Danio rerio eef1a2 – Elongation factor 1-alpha

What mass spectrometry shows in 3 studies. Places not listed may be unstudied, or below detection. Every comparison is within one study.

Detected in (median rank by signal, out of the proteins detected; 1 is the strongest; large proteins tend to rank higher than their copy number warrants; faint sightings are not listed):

PAC2 cells — #40 of 6400 (1 study)
embryo — #460 of 1500 (1 study)

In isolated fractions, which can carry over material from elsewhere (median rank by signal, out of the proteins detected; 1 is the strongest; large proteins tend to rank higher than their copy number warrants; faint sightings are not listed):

brain, myelin — #110 of 480 (1 study)

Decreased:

day 28 (late stationary phase) vs day 4 (early exponential phase), in zebrafish PAC2 embryonic cell line cultured cells: 2.6× (n=3)